SNRPA1 (U2 small nuclear ribonucleoprotein A') in Homo sapiens (entries 1 to 242 of 970)

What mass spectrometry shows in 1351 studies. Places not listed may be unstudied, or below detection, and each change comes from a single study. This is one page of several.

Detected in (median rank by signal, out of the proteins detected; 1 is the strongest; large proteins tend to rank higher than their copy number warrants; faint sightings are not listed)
Flp-In T-REx 293 cells  #160 of 8300 (1 study)
double-positive cells  #200 of 5800 (1 study)
neurons  #200 of 5800 (1 study)
telencephalic organoids  #220 of 5900 (1 study)
anterior lens capsule  #230 of 5500 (1 study)
stem cell-derived islets  #230 of 4700 (1 study)
hESC-derived organoids  #300 of 7200 (1 study)
ventricular zone  #190 of 2600 (1 study)
medulloblastoma tumor  #350 of 8300 (1 study)
cortical plate  #210 of 2600 (1 study)
iPSC-derived dopaminergic neurons  #410 of 8800 (1 study)
IMR-90 cells  #400 of 7500 (1 study)
HEK293 Flp-In cells  #430 of 8400 (1 study)
PSN1 cells  #450 of 8900 (1 study)
lymphoma cell lines  #460 of 9100 (1 study)
HSC-6 cells  #280 of 3200 (1 study)
trophectoderm-like cells  #470 of 8600 (1 study)
neural progenitor cells  #390 of 5700 (5 studies, 160 to 740)
LP-1 cells  #470 of 8100 (1 study)
Burkitt lymphoma tumor  #370 of 4900 (1 study)
OPM-2 cells  #480 of 8100 (1 study)
A431 cells  #420 of 6200 (4 studies, 210 to 760)
KYSE-270 cells  #500 of 8300 (1 study)
cultured adipocytes  #420 of 6000 (1 study)
neural stem cells  #500 of 8400 (2 studies, 470 to 540)
HMC3 cells  #500 of 8100 (2 studies, 400 to 590)
MFM223 and MDA-MB-231 cells  #460 of 6900 (1 study)
ChiPS4 cells  #350 of 3900 (1 study)
EA.hy926 cells  #500 of 7900 (2 studies, 340 to 660)
TIG-3 cells  #480 of 6700 (1 study)
MEG-01 cells  #500 of 7300 (2 studies, 380 to 620)
SW480 cells  #480 of 6500 (9 studies, middle half 450 to 580)
Huh7 cells (Homo sapiens with Dengue virus)  #250 of 1800 (1 study)
Merkel cell carcinoma xenograft tumor (Homo sapiens with Mus musculus)  #610 of 11000 (1 study)
KM12C cells  #490 of 6800 (1 study)
LPS141 cells  #500 of 6600 (1 study)
glioma stem cells  #510 of 7000 (3 studies, 440 to 940)
Flp-In 293 cells  #540 of 7700 (1 study)
SK-MEL-2 cells  #500 of 6600 (1 study)
DKFZ-BT66 cells  #470 of 5700 (1 study)
SK-N-BE(2) cells  #510 of 6600 (2 studies, 380 to 640)
Jurkat cells  #480 of 5600 (19 studies, middle half 400 to 680)
SEM cells  #580 of 8100 (1 study)
osteosarcoma cells  #550 of 7100 (1 study)
A2780 cells  #510 of 6100 (4 studies, 200 to 730)
NCI-H23 cells  #490 of 5400 (2 studies, 410 to 570)
HMy2.C1R cells  #590 of 7700 (1 study)
pancreatic cancer cells  #530 of 6300 (3 studies, 380 to 1500)
embryonic stem cells  #560 of 7100 (6 studies, 400 to 1800)
medulloblastoma  #590 of 7700 (2 studies, 340 to 840)
CD4+ T cells  #490 of 5200 (4 studies, 240 to 690)
KM12SM cells  #560 of 6700 (1 study)
T-REx-293 cells  #570 of 7100 (2 studies, 450 to 700)
LS180 cells  #720 of 11000 (1 study)
SW1463 cells  #640 of 8600 (1 study)
colorectal cancer organoids  #550 of 6200 (3 studies, 390 to 1200)
mobilized peripheral blood CD34+ cells  #630 of 8300 (1 study)
SK-N-BE(2)-C cells  #480 of 4700 (1 study)
gastric cancer cell lines  #610 of 7500 (1 study)
HD-MB03 cells  #460 of 4300 (2 studies, 400 to 530)
HEK293A cells  #470 of 4400 (1 study)
RD cells  #620 of 7700 (2 studies, 550 to 690)
kidney organoids  #440 of 3800 (2 studies, 430 to 460)
1321N1 cells  #740 of 11000 (1 study)
leukemic stem/progenitor cells  #630 of 7800 (1 study)
AMO-1 cells  #450 of 3900 (2 studies, 380 to 520)
induced pluripotent stem cells  #600 of 7000 (20 studies, middle half 470 to 750)
SQ20B cells  #410 of 3200 (1 study)
SCC-25 cells  #410 of 3300 (1 study)
pluripotent stem cells  #540 of 5600 (1 study)
cancer cell lines  #610 of 6900 (2 studies, 320 to 890)
SU.86.86 cells  #650 of 7900 (1 study)
SK-MEL-147 cells  #660 of 8000 (1 study)
skin tumor  #610 of 6500 (1 study)
embryo  #260 of 1200 (1 study)
293T cells (Homo sapiens with Severe acute respiratory syndrome coronavirus 2)  #670 of 7600 (1 study)
iPSC-derived endothelial cells  #630 of 6700 (1 study)
Huh7 cells (Homo sapiens with Zika virus)  #330 of 1800 (1 study)
iPSC-derived cardiomyocyte differentiation culture  #510 of 4400 (1 study)
VCaP cells  #610 of 6300 (2 studies, 580 to 640)
peripheral blood AML blasts  #570 of 5500 (1 study)
HEL cells  #570 of 5500 (1 study)
SF188 cells  #410 of 2800 (1 study)
SW620 cells  #550 of 5000 (6 studies, 510 to 710)
HEK293 cells  #570 of 5300 (54 studies, middle half 440 to 740)
HAP1 cells  #660 of 7000 (12 studies, middle half 560 to 870)
MOLT-4 cells  #590 of 5600 (2 studies, 570 to 610)
MV4-11 cells  #630 of 6300 (6 studies, 300 to 990)
BLM cells  #700 of 7700 (1 study)
HEK293T cells  #560 of 4900 (49 studies, middle half 420 to 700)
COR-L24 cells  #730 of 8500 (1 study)
chronic lymphocytic leukemia cells  #490 of 3800 (3 studies, 450 to 520)
AML cells  #610 of 5800 (4 studies, 380 to 2400)
T24 cells  #530 of 4400 (4 studies, 350 to 1400)
AC16 cells  #650 of 6500 (2 studies, 480 to 820)
Huh7 cells  #670 of 6900 (13 studies, middle half 520 to 830)
naive T cells  #600 of 5400 (1 study)
ACH-3P cells  #410 of 2600 (1 study)
LS1034 cells  #720 of 7900 (1 study)
hCMEC/D3 cells  #610 of 5500 (2 studies, 580 to 630)
giant cell tumor of bone cells  #690 of 7000 (1 study)
prostate cancer cells  #750 of 8400 (2 studies, 720 to 780)
pericytes (Homo sapiens with Severe acute respiratory syndrome coronavirus 2)  #670 of 6500 (1 study)
PNT1A cells  #600 of 5300 (1 study)
peripheral blood leukemia cells  #630 of 5600 (3 studies, 560 to 640)
pericytes (Homo sapiens with Human immunodeficiency virus 1 with Severe acute respiratory syndrome coronavirus 2)  #680 of 6500 (1 study)
OV231 cells  #710 of 7200 (1 study)
Huh7 cells (Homo sapiens with SARS coronavirus)  #680 of 6500 (1 study)
BeWo b30 cells  #540 of 4000 (1 study)
JHOC-5 cells  #700 of 6900 (2 studies, 530 to 870)
MEL202 R625G-DEG cells  #760 of 7900 (1 study)
CD34+ hematopoietic stem/progenitor cells  #710 of 7000 (1 study)
HepG2 cells  #650 of 5800 (21 studies, middle half 500 to 920)
Huh7 cells (Homo sapiens with MERS coronavirus)  #710 of 6900 (1 study)
lung adenocarcinoma cells  #720 of 7100 (2 studies, 250 to 1200)
H441 cells  #750 of 7600 (3 studies, 730 to 1000)
CD4+CCR6+ T cells  #610 of 5000 (1 study)
rectal cancer  #550 of 4000 (1 study)
OMM2.3 cells  #500 of 3300 (1 study)
1411H cells  #400 of 2100 (1 study)
thymus  #480 of 3100 (1 study)
H460 cells  #600 of 4800 (2 studies, 440 to 760)
Ramos cells  #590 of 4500 (5 studies, 320 to 1000)
HEL92.1.7 cells  #680 of 5800 (1 study)
memory T cells  #660 of 5500 (1 study)
CD8+ CAR-T cells  #710 of 6400 (1 study)
H1299 cells  #760 of 7300 (3 studies, 570 to 1200)
MD55A3 cells  #780 of 7700 (1 study)
LS174T cells  #620 of 4700 (2 studies, 410 to 820)
H1792 cells  #480 of 2900 (1 study)
HT-29 cells  #770 of 7100 (6 studies, 480 to 1500)
1BR3-hTERT cells  #780 of 7400 (1 study)
HBLAK cells  #450 of 2400 (1 study)
SUP-T1 cells  #470 of 2700 (2 studies, 270 to 670)
ERα-CALUX cells  #630 of 4700 (1 study)
SK-MEL-28 cells  #770 of 7000 (2 studies, 610 to 930)
RT-112 cells  #470 of 2600 (2 studies, 330 to 600)
OCI-AML2 cells  #670 of 5200 (2 studies, 420 to 930)
melanoma tumor  #480 of 2700 (1 study)
Huh7 xenograft tumor (Homo sapiens with Mus musculus)  #620 of 4400 (1 study)
brain microvascular endothelial cells  #660 of 4900 (5 studies, 480 to 780)
MelJuSo cells  #670 of 5000 (2 studies, 600 to 740)
SUM159PT cells  #700 of 5600 (6 studies, 320 to 1300)
HL-60 cells  #640 of 4600 (6 studies, 270 to 950)
SK-BR-3 cells  #700 of 5600 (3 studies, 560 to 1500)
endometrial organoids  #310 of 1100 (1 study)
iPSC-derived podocytes  #550 of 3400 (1 study)
SK-N-BE(2) cells (Homo sapiens with Human alphaherpesvirus 3)  #710 of 5600 (1 study)
IGROV1 cells  #680 of 5200 (1 study)
SCC61 cells  #550 of 3300 (1 study)
SaOS-2 cells  #800 of 7000 (1 study)
293T cells  #700 of 5400 (2 studies, 690 to 700)
Ewing sarcoma xenograft tumors (Homo sapiens with Mus musculus)  #710 of 5600 (1 study)
A549-ACE2 cells  #720 of 5700 (3 studies, 680 to 1100)
K562 cells  #740 of 5900 (23 studies, middle half 560 to 1100)
Calu-3 cells  #830 of 7400 (2 studies, 640 to 1000)
cultured cancer cells  #880 of 8300 (1 study)
DAOY cells  #740 of 5900 (2 studies, 580 to 910)
A549 cells (Homo sapiens with Influenza B virus)  #700 of 5300 (1 study)
KBM-7 cells  #840 of 7500 (1 study)
cardiac microtissue  #560 of 3300 (1 study)
HCC1937 cells  #620 of 4100 (1 study)
MIA PaCa-2 cells  #700 of 5100 (13 studies, middle half 650 to 1000)
HUVEC  #790 of 6500 (5 studies, 680 to 1100)
A375 cells  #730 of 5600 (16 studies, middle half 610 to 890)
Expi293F cells  #570 of 3400 (1 study)
BT-474 cells  #750 of 5800 (4 studies, 480 to 1400)
low-grade serous ovarian carcinoma cell lines  #730 of 5500 (1 study)
H9 embryonic stem cells  #670 of 4600 (1 study)
colon cancer cells  #780 of 6100 (1 study)
NT2-D1 cells  #690 of 4800 (1 study)
Huh1 cells  #760 of 5900 (2 studies, 510 to 1000)
PeTa cells  #600 of 3700 (1 study)
DU145 cells  #790 of 6200 (2 studies, 770 to 810)
iPSC-derived neurons  #820 of 6800 (6 studies, 320 to 1900)
JeKo-1 cells  #740 of 5500 (1 study)
bile duct  #680 of 4600 (1 study)
A549-ACE2 cells (Homo sapiens with Severe acute respiratory syndrome coronavirus 2)  #760 of 5700 (3 studies, 700 to 1100)
A549 cells (Homo sapiens with Influenza A virus)  #840 of 7100 (4 studies, 720 to 2000)
THP-1 cells  #670 of 4400 (19 studies, middle half 570 to 880)
MDA-MB-436 cells  #410 of 1600 (1 study)
peripheral blood mononuclear cells  #780 of 5900 (5 studies, 210 to 1200)
Mono-Mac-6 cells  #790 of 6000 (1 study)
HCC827 cells  #690 of 4500 (2 studies, 320 to 1100)
SNU-C5 cells (Homo sapiens with Escherichia coli)  #980 of 9100 (1 study)
NT2 cells  #800 of 6100 (2 studies, 320 to 1300)
ES-2 cells  #720 of 4800 (1 study)
patient-derived glioblastoma cells  #660 of 4100 (1 study)
neuroblastoma cells  #540 of 2700 (2 studies, 530 to 550)
bone marrow  #640 of 3800 (2 studies, 600 to 690)
EBC-1 cells  #740 of 5000 (2 studies, 450 to 1000)
BEAS-2B cells  #750 of 5100 (2 studies, 430 to 1100)
HCT116 cells  #750 of 5100 (34 studies, middle half 680 to 850)
imBMEP-A cells  #620 of 3500 (1 study)
A375R cells  #790 of 5600 (1 study)
Panc-1 cells  #770 of 5300 (9 studies, middle half 600 to 910)
SNU-C5 cells  #940 of 8000 (1 study)
SH-SY5Y cells  #880 of 7100 (16 studies, middle half 720 to 1400)
OVCAR-3 cells  #900 of 7300 (3 studies, 610 to 1200)
JSQ-3 cells  #600 of 3300 (1 study)
iPSC-derived cardiac cells  #870 of 6800 (1 study)
SET-2 cells  #810 of 5900 (1 study)
T cells  #650 of 3700 (7 studies, 440 to 920)
fibroblasts (Homo sapiens with Human betaherpesvirus 5)  #890 of 6900 (1 study)
MCF-7 cells  #710 of 4400 (34 studies, middle half 590 to 910)
QBI-293 cells  #900 of 7000 (1 study)
diffuse intrinsic pontine glioma cells  #550 of 2600 (1 study)
SKOV3-IP1 cells  #860 of 6300 (1 study)
MM6 cells  #830 of 5900 (1 study)
HPB-ALL cells  #620 of 3200 (1 study)
dermal microvascular endothelial cells  #890 of 6700 (2 studies, 500 to 1300)
SCaBER cells  #800 of 5400 (1 study)
A549 cells (Homo sapiens with Human adenovirus C serotype 5)  #820 of 5600 (1 study)
UT-7 cells  #840 of 5900 (1 study)
brainstem organoids  #600 of 3000 (1 study)
RKO cells  #800 of 5200 (9 studies, middle half 710 to 980)
MDA-MB-415 cells  #700 of 4000 (1 study)
U937 cells  #810 of 5400 (6 studies, 500 to 1100)
cerebral organoids  #820 of 5400 (9 studies, middle half 410 to 1400)
intermediate monocytes  #710 of 4100 (1 study)
TT cells  #1000 of 8100 (1 study)
HUVEC-CS cells  #860 of 5900 (1 study)
22Rv1 cells  #800 of 5100 (9 studies, middle half 610 to 980)
MCF7-TR cells  #400 of 1300 (1 study)
MOLM-13 cells  #790 of 4800 (4 studies, 470 to 1100)
liver sinusoidal endothelial cells  #940 of 6800 (1 study)
N/TERT-1 keratinocytes  #940 of 6900 (1 study)
acute myeloid leukemia cells  #740 of 4300 (1 study)
blastocyst  #860 of 5800 (1 study)
C1R cells  #540 of 2200 (1 study)
epithelial cells  #610 of 2900 (1 study)
iPS cells  #660 of 3400 (5 studies, 480 to 1200)
MO3.13 cells  #520 of 2000 (2 studies, 350 to 680)
Huh7 cells (Homo sapiens with Poliovirus)  #480 of 1800 (1 study)
epidermal keratinocytes  #670 of 3400 (2 studies, 290 to 1000)
SK-N-SH cells  #660 of 3300 (1 study)
RMG-1 cells  #580 of 2500 (1 study)
CuFi-5 cells  #700 of 3700 (1 study)
U1 cells (Homo sapiens with Human immunodeficiency virus 1)  #920 of 6400 (1 study)
PLB-985 cells  #890 of 5900 (1 study)
cancer-associated fibroblasts  #950 of 6700 (2 studies, 750 to 1100)
RH36 cells  #750 of 4300 (1 study)